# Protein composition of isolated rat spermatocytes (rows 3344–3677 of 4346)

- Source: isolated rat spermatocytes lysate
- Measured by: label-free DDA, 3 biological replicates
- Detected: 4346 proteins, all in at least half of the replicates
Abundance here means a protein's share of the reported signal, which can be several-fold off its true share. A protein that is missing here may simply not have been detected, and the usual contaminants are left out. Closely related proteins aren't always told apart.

Lmf2 [A1L1J9]: 6.6 ppm; Kmt2d [A0A0G2JVD6]: 6.6 ppm; Pcid2 [B1H263]: 6.6 ppm; Cwc22 [F1LY38]: 6.6 ppm; Smarca2 [E9PTG1]: 6.5 ppm; Wrnip1 [Q8CG07]: 6.5 ppm; Mcmbp [B1H268]: 6.5 ppm; Cyp20a1 [Q6P7D4]: 6.5 ppm; Manba [Q4FZV0]: 6.5 ppm; Pank2 [F1LT70]: 6.5 ppm; Trim24 [Q32PZ6]: 6.5 ppm; Anpep [A0A0G2JVE6]: 6.5 ppm; Sirt5 [Q68FX9]: 6.5 ppm; LOC100911515 [A0A0G2JWJ4]: 6.5 ppm; Mob2 [D3ZLX3]: 6.5 ppm; Nfib [O70185]: 6.5 ppm; Stag1 [A0A0G2K9G6]: 6.4 ppm; Lmnb2 [D3ZLC1]: 6.4 ppm.
Dsp [F1LMV6]: 6.4 ppm; App [P08592]: 6.4 ppm; Tdp1 [A0A0H2UHC3]: 6.4 ppm; Rdx [Q5PQK5]: 6.4 ppm; Enpp5 [P84039]: 6.4 ppm; Micu1 [A0A0G2K0T5]: 6.4 ppm; Yif1b [G3V9N6]: 6.4 ppm; Vps26a [A0A0G2JXT0]: 6.3 ppm; Fkbp9 [Q66H94]: 6.3 ppm; Myl4 [P17209]: 6.3 ppm; Mettl1 [M0R637]: 6.3 ppm; Ilk [Q99J82]: 6.3 ppm; Nrbp1 [Q3SWT7]: 6.3 ppm; Tial1 [Q5BJN3]: 6.3 ppm; Anapc2 [B2RYJ1]: 6.3 ppm; Stk25 [Q6V9V9]: 6.3 ppm; Tax1bp1 [Q66HA4]: 6.2 ppm; Tma7 [D3ZZW2]: 6.2 ppm.
Mrps22 [Q0D2L2]: 6.2 ppm; Ipo8 [A0A0G2K6J6]: 6.2 ppm; Rer1 [Q498C8]: 6.2 ppm; Tprkb [G3V805]: 6.2 ppm; Spata19 [Q920Q3]: 6.2 ppm; Rpa2 [Q63528]: 6.2 ppm; Map6 [F1LQZ9]: 6.1 ppm; Fam129a [NIBAN_RAT]: 6.1 ppm; LOC103694855 [Q62669]: 6.1 ppm; Gak [F1LMD9]: 6.1 ppm; Abhd12 [Q6AYT7]: 6.1 ppm; Fam177a1 [D3ZIM7]: 6.1 ppm; Prpsap1 [G3V7B5]: 6.1 ppm; Tex30 [D3ZL12]: 6.1 ppm; Myh14 [F1LNF0]: 6.1 ppm; Kpna3 [Q56R18]: 6.1 ppm; Lsm4 [D4A2C6]: 6.1 ppm; Bscl2 [Q5FVJ6]: 6 ppm.
Cstf3 [F1M4W7]: 6 ppm; Dxo [Q6MG77]: 6 ppm; RGD1559904 [D3ZKC9]: 6 ppm; Ldb3 [A0A096MJ01]: 6 ppm; Txndc17 [B0K010]: 6 ppm; Sap130 [D3ZLP9]: 6 ppm; Akap17a [B2RYB9]: 6 ppm; Nubp2 [Q68FS1]: 5.9 ppm; Parp9 [A1A5Q1]: 5.9 ppm; Rcn1 [D3ZUB0]: 5.9 ppm; Atxn2 [F1M049]: 5.9 ppm; Dnaja3 [A0A0G2K4Y1]: 5.9 ppm; LOC100359687 [A0A0G2JWU3]: 5.9 ppm; Gmfg [F1M8F4]: 5.9 ppm; Pdcd11 [D3ZNI3]: 5.9 ppm; Eno3 [P15429]: 5.9 ppm; Gcdh [D3ZT90]: 5.9 ppm; Actn4 [A0A0G2K013]: 5.9 ppm.
Rbm4b [Q64LC9]: 5.9 ppm; Sipa1l3 [F1LYG2]: 5.8 ppm; Actbl2 [D3ZRN3]: 5.8 ppm; Rab2b [Q3B7V5]: 5.8 ppm; Henmt1 [Q32PY6]: 5.8 ppm; Zfp428 [D4A7Q6]: 5.8 ppm; Emd [Q6PCU4]: 5.8 ppm; Nxf7 [Q498M8]: 5.8 ppm; Rnh1 [E2RUH2]: 5.7 ppm; Selenos [A0A0G2JSM1]: 5.7 ppm; Sdcbp [Q9JI92]: 5.7 ppm; Tnpo1 [F1LQP9]: 5.7 ppm; Taf5 [D3ZH66]: 5.7 ppm; Akap8l [A0A0G2K0P0]: 5.7 ppm; Xrcc6 [E9PT85]: 5.7 ppm; Hck [P50545]: 5.7 ppm; Naa30 [D3ZWS6]: 5.7 ppm; Osbpl8 [A0A0G2JXN8]: 5.7 ppm.
Cryl1 [Q811X6]: 5.7 ppm; Adgrl2 [O88923]: 5.7 ppm; Mastl [D4A355]: 5.6 ppm; Myl6 [A0A0G2K6J5]: 5.6 ppm; Znrf4 [Q4V7C2]: 5.5 ppm; Usp46 [A0A0G2K2V1]: 5.5 ppm; Cdk6 [F1MA87]: 5.5 ppm; Ercc3 [Q4G005]: 5.5 ppm; Pias4 [B5DFF9]: 5.5 ppm; Arhgap17 [D4AAV2]: 5.5 ppm; Pcgf6 [Q5XI70]: 5.5 ppm; Dpysl4 [Q62951]: 5.5 ppm; Ccdc124 [D3ZUL1]: 5.5 ppm; Cmas [Q5M963]: 5.5 ppm; Uncharacterized protein C17orf62 homolog (CQ062_RAT): 5.5 ppm; Myadm [Q6VBQ5]: 5.5 ppm; Ctr9 [G3V897]: 5.5 ppm; Thtpa [A0A0G2JTF6]: 5.5 ppm.
Thoc2 [A0A0G2K8V3]: 5.5 ppm; Rab8b [B0BMV5]: 5.5 ppm; Smarcb1 [Q4KLI0]: 5.4 ppm; Clptm1l [D4A416]: 5.4 ppm; Rpap1 [Q3T1I9]: 5.4 ppm; Exoc6b [A0A0G2JYR1]: 5.4 ppm; Crnkl1 [A0A0G2K5Q2]: 5.4 ppm; Tacc2 [A0A0G2K598]: 5.4 ppm; Rbm45 [G3V9K8]: 5.4 ppm; Hectd3 [F1LVZ9]: 5.4 ppm; Glyr1 [Q5RKH0]: 5.4 ppm; Sphk1 [A0A0G2JWE5]: 5.4 ppm; Strn [G3V6L8]: 5.3 ppm; Igf2bp1 [Q8CGX0]: 5.3 ppm; Fabp4 [A0A0G2K586]: 5.3 ppm; Tnik [A0A0G2K490]: 5.3 ppm; Prkar2b [P12369]: 5.3 ppm; Pex11g [D4AEJ6]: 5.3 ppm.
Rbm42 [A0A0G2JXM6]: 5.3 ppm; Stag3 [Q99M76]: 5.3 ppm; Mpc1l [D4A2P7]: 5.3 ppm; Zfp608 [D3ZNA1]: 5.2 ppm; Dnajc9 [A8QIC3]: 5.2 ppm; Mtpn [P62775]: 5.2 ppm; Cwc15 [Q5BJP2]: 5.2 ppm; Isoc2 [Q5U3Z3]: 5.2 ppm; Dido1 [D3ZWL9]: 5.2 ppm; Prrc2b [D3ZZ51]: 5.2 ppm; Pygm [B1WBU9]: 5.2 ppm; Flot1 [Q9Z1E1]: 5.1 ppm; Yars2 [Q5I0L3]: 5.1 ppm; Itga7 [Q63258]: 5.1 ppm; Ptges2 [D4AE56]: 5.1 ppm; Nup88 [O08658]: 5.1 ppm; Usp26 [D4A5S1]: 5.1 ppm; Mrps27 [D4A3E8]: 5 ppm.
Slc25a32 [B2GV53]: 5 ppm; Tfip11 [Q5U2Y6]: 5 ppm; Tgfb2 [G3V6B1]: 5 ppm; Dhx38 [D4A321]: 5 ppm; Ctsc [P80067]: 5 ppm; Prpf39 [D4A5S9]: 5 ppm; Nelfb [D4ACV0]: 5 ppm; Ctbp1 [A0A0H2UI20]: 5 ppm; Pip5k1a [D3ZSI8]: 5 ppm; Acad8 [M0RDK9]: 5 ppm; Impact [Q5GFD9]: 4.9 ppm; Dnmt1 [F1LQT9]: 4.9 ppm; Iqgap2 [F1LW74]: 4.9 ppm; Zmynd8 [A0A0G2K9F7]: 4.9 ppm; TSN3 [C5NTX8]: 4.9 ppm; Rnmt [Q5U2U7]: 4.9 ppm; Epha2 [D3ZBN3]: 4.9 ppm; Galnt12 [D4A849]: 4.9 ppm.
Sdpr [SDPR_RAT]: 4.9 ppm; Afg3l1 [B5DEY1]: 4.9 ppm; Ppfia1 [A0A0G2K3L9]: 4.9 ppm; Mlkl [D3ZKP6]: 4.9 ppm; Kpna4 [Q56R17]: 4.9 ppm; Sec24a [D3ZZA8]: 4.8 ppm; Gnai3 [P08753]: 4.8 ppm; Cenpa [B2RZ23]: 4.8 ppm; Nolc1 [P41777]: 4.8 ppm; Hypk [F1M8A5]: 4.8 ppm; Glna2 [A0A1K0FUA6]: 4.7 ppm; Nufip2 [D3ZC82]: 4.7 ppm; Fkbp10 [Q5U2V1]: 4.7 ppm; Hspbap1 [Q5BKC6]: 4.7 ppm; Fubp3 [G3V829]: 4.7 ppm; Slc37a2 [A0A096MJU4]: 4.7 ppm; Pcyt1a [P19836]: 4.7 ppm; Denr [B0BNB2]: 4.7 ppm.
Klc3 [Q68G30]: 4.7 ppm; Stxbp3 [Q99PV2]: 4.7 ppm; Abracl [D3ZSL2]: 4.7 ppm; Itga3 [D3ZCG9]: 4.7 ppm; Drg1 [Q5I0F0]: 4.6 ppm; Optn [Q8R5M4]: 4.6 ppm; Fbxl19 [A0A0G2KB30]: 4.6 ppm; Washc2c [F1LPG9]: 4.6 ppm; Incenp [A0A0G2K0Q6]: 4.6 ppm; Trip6 [B1WC42]: 4.6 ppm; Psmc3 [Q63569]: 4.6 ppm; Ikbip [Q5EAJ6]: 4.6 ppm; Wdr61 [WDR61_RAT]: 4.6 ppm; Snrpc [D3ZCL3]: 4.6 ppm; Ashwin (Q5RJT0): 4.6 ppm; Ppan [Q5FVQ2]: 4.6 ppm; Ago2 [F1LRP7]: 4.6 ppm; Dhx16 [Q6MG13]: 4.6 ppm.
Dcp1a [D4AE80]: 4.6 ppm; Anxa3 [P14669]: 4.6 ppm; Gusb [P06760]: 4.6 ppm; Ubap2l [E9PTR4]: 4.6 ppm; Nat10 [G3V752]: 4.5 ppm; Acot2 [O55171]: 4.5 ppm; Dermcidin (Q71DI1): 4.5 ppm; Mrps5 [D3ZYT2]: 4.5 ppm; Sec16a [D3ZN76]: 4.5 ppm; Spata31d1d [D3ZM38]: 4.5 ppm; Gpx7 [D3ZQI1]: 4.5 ppm; Gls [P13264]: 4.5 ppm; Mov10 [D3ZUC2]: 4.5 ppm; Dhx29 [D3ZHW0]: 4.5 ppm; Sorbs1 [F1M865]: 4.5 ppm; Galns [A0A0G2K4H6]: 4.5 ppm; Rsf1 [D3ZGQ8]: 4.5 ppm; Gcat [A0A0G2K2Q2]: 4.5 ppm.
Rfc1 [D3ZFT1]: 4.5 ppm; Mrps2 [D3ZY44]: 4.4 ppm; Anks1a [A0A0G2K2G7]: 4.4 ppm; Gtf3c5 [A1L1K6]: 4.4 ppm; Aqr [A3KNA0]: 4.4 ppm; Akap2 [F1LPQ9]: 4.4 ppm; Top3b [D4A9Z2]: 4.4 ppm; Jund [P52909]: 4.4 ppm; Fen1 [Q5XIP6]: 4.4 ppm; Dnmt3a [Q1LZ53]: 4.4 ppm; Mlycd [Q920F5]: 4.4 ppm; Creb1 [P15337]: 4.4 ppm; Ezr [P31977]: 4.4 ppm; Nol11 [A0A0G2K1A9]: 4.4 ppm; Timm21 [Q5U2X7]: 4.4 ppm; Slc33a1 [Q6AYY8]: 4.4 ppm; Brd2 [Q6MGA9]: 4.3 ppm; Cds2 [Q91XU8]: 4.3 ppm.
Hspa1a [P0DMW0]: 4.3 ppm; Plod3 [Q5U367]: 4.3 ppm; Rnf20 [D3ZYQ9]: 4.3 ppm; Numbl [A0A0G2K9C5]: 4.3 ppm; Smc6 [D4AB26]: 4.3 ppm; Skiv2l2 [D4AE49]: 4.3 ppm; Luc7l [G3V9R0]: 4.3 ppm; Mrps31 [B0BN56]: 4.3 ppm; MHC class Ib alpha chain (O46875): 4.3 ppm; Aars2 [A0A0H2UHV7]: 4.3 ppm; Rps27 [Q71TY3]: 4.3 ppm; Rpl22l1 [B2RZD5]: 4.3 ppm; Pld3 [Q5FVH2]: 4.3 ppm; H4f3 [M0R7B4]: 4.3 ppm; Kif6 [E9PSL8]: 4.2 ppm; Csrp1 [P47875]: 4.2 ppm; Fhl1 [Q9WUH4]: 4.2 ppm; Sco1 [B0BNM7]: 4.2 ppm.
Phyh [P57093]: 4.2 ppm; Capn2 [Q07009]: 4.2 ppm; Stx4 [Q08850]: 4.2 ppm; Mrto4 [B5DF25]: 4.2 ppm; Crabp2 [P51673]: 4.2 ppm; Prim1 [O89045]: 4.2 ppm; Rab43 [Q53B90]: 4.1 ppm; Chd8 [Q9JIX5]: 4.1 ppm; Wdr82 [A0A096MJB3]: 4.1 ppm; Pex11b [Q4KM24]: 4.1 ppm; Slc12a6 [A0A0G2K6T0]: 4.1 ppm; Hist3h2ba [D3ZNZ9]: 4.1 ppm; Tefm [A0A0G2JYK4]: 4.1 ppm; Lpin2 [A0A0G2JY62]: 4.1 ppm; Hace1 [D3ZBM7]: 4.1 ppm; Sh2d4a [Q6AYC8]: 4.1 ppm; Lgals3 [A0A0G2JXB1]: 4.1 ppm; Usp48 [A0A0G2JUQ8]: 4.1 ppm.
Sec61a2 [D3ZEH3]: 4.1 ppm; Wdr48 [A0A0G2KAW5]: 4.1 ppm; Ninj1 [P70617]: 4.1 ppm; Rnf126 [F7ESD4]: 4.1 ppm; Mre11a [G3V781]: 4.1 ppm; Sparc [P16975]: 4.1 ppm; Prss46 [Q6IE63]: 4.1 ppm; Cope [G3V8Q1]: 4 ppm; Tmsb4x [P62329]: 4 ppm; Selenoh [A0A0G2K8K5]: 4 ppm; Mrpl28 [D3ZJY1]: 4 ppm; Chn2 [A0A0G2JXD5]: 4 ppm; Cox6b1 [D3ZD09]: 4 ppm; Pick1 [Q9EP80]: 4 ppm; Phf14 [A0A0G2K7P2]: 4 ppm; Klc4 [Q5PQM2]: 4 ppm; LOC102550456 [A0A0G2K1V1]: 3.9 ppm; Ints2 [A0A096MJ28]: 3.9 ppm.
Chtf8 [CTF8A_RAT]: 3.9 ppm; Higd1a [Q8VH49]: 3.9 ppm; Plxna1 [D3Z981]: 3.9 ppm; Acsl4 [O35547]: 3.9 ppm; Hmbox1 [D3ZER1]: 3.9 ppm; Macf1 [A0A0G2K9T4]: 3.9 ppm; Krt8 [Q10758]: 3.9 ppm; Reep4 [Q4QQW1]: 3.9 ppm; Pkib [P27775]: 3.9 ppm; Hmces [Q5XIJ1]: 3.8 ppm; LOC100912534 [G3V678]: 3.8 ppm; Mrpl37 [Q6AXT0]: 3.8 ppm; Ubr7 [A0A0G2K9Q8]: 3.8 ppm; Kdm5b [A0A0G2K6G9]: 3.8 ppm; Svil [D3ZEZ9]: 3.8 ppm; Neu1 [A0A0G2JZ10]: 3.8 ppm; Ankrd28 [F1M400]: 3.8 ppm; Crot [A0A0G2JZK8]: 3.8 ppm.
Exoc6 [O54923]: 3.8 ppm; Aaas [D3ZNS8]: 3.8 ppm; Ppil4 [D4AEG3]: 3.8 ppm; Gna14 [Q5EAP4]: 3.8 ppm; Itch [A0A0G2K9T1]: 3.8 ppm; Rbm22 [Q4V7D7]: 3.8 ppm; Ints4 [D3ZZQ6]: 3.8 ppm; Prrc1 [G3V834]: 3.7 ppm; Ccdc12 [D4A4Z0]: 3.7 ppm; Nova1 [A0A0G2JVE8]: 3.7 ppm; RGD1559903 [D3ZDL0]: 3.7 ppm; Gstz1 [A0A0G2K6H2]: 3.7 ppm; Baiap3 [F1LVS1]: 3.7 ppm; Mrpl19 [D4A4A9]: 3.7 ppm; Mrpl16 [Q5M818]: 3.7 ppm; Eloa [Q63187]: 3.7 ppm; Ankrd42 [D3ZA25]: 3.7 ppm; Pisd [D3ZAW2]: 3.7 ppm.
Wdr3 [D4A106]: 3.7 ppm; LOC100910540 [G3V656]: 3.7 ppm; Tmem214 [A1L1L2]: 3.7 ppm; Col5a1 [A0A0G2JX47]: 3.7 ppm; RGD1309049 [Q641W6]: 3.6 ppm; Kdelr3 [A0A0G2K947]: 3.6 ppm; Gca [D3ZYI0]: 3.6 ppm; Csnk2b [P67874]: 3.6 ppm; Plxnb2 [D3ZQ57]: 3.6 ppm; Usp28 [A0A0H2UI12]: 3.6 ppm.